## BGN, Biglycan, Canis lupus

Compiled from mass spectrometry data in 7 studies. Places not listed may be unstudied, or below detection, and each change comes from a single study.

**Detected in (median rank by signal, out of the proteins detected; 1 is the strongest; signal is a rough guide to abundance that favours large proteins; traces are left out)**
- mammary tumor [no. 21 of 2000 (1 study)]
- bone [no. 16 of 110 (1 study)]
- mammary gland stroma [no. 56 of 160 (1 study)]
- cerebrospinal fluid [no. 300 of 1000 (1 study)]

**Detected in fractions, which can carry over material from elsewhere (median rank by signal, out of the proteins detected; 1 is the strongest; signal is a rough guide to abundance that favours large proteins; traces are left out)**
- bone marrow mesenchymal stem cells, culture medium [no. 41 of 560 (1 study)]
- cerebrospinal fluid, SEC fraction 4 [no. 66 of 1100 (1 study)]
- cerebrospinal fluid, extracellular vesicles [no. 82 of 1300 (1 study)]
- cerebrospinal fluid, SEC fraction 5 [no. 88 of 1200 (1 study)]
- adipose-derived mesenchymal stem cells, culture medium [no. 98 of 580 (2 studies, 94 to 100)]
- cerebrospinal fluid, depleted of abundant proteins [no. 310 of 1100 (1 study)]

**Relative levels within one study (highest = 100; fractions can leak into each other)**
- fractions of cerebrospinal fluid: SEC fraction 4 100, extracellular vesicles 62, SEC fraction 5 59, depleted of abundant proteins 8, down to whole 6

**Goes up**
- cancer-associated stroma vs matched normal stroma — laser-capture microdissected stroma of canine simple mammary carcinoma tissue — 4.8-fold (n=14)

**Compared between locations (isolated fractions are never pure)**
- SEC fraction 3 (EV-enriched) vs intact CSF — pooled cerebrospinal fluid from dogs — 10-fold higher (n=3)
- SEC fraction 3 vs SEC fraction 4 — pooled cerebrospinal fluid from dogs — 2.1-fold lower (n=3)